Heat shock protein 70 homolog lhs1 (SPAC1F5.06), Schizosaccharomyces pombe

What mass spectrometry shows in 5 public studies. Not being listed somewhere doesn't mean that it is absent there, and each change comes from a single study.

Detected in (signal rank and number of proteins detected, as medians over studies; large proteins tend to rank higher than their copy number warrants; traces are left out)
* cultured cells — rank 410 of 1800 (4 studies, 340 to 540)

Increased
* thiamine (6 h, slp1 repression) vs 0 h [fission yeast p41-nmt1:slp1 cells grown in EMM]: 1.7-fold (n=4)
* phosphate starvation for 12 h vs phosphate-replete medium [culture medium of Schizosaccharomyces pombe cells grown in defined synthetic medium for 12 h]: 1.9-fold (n=3)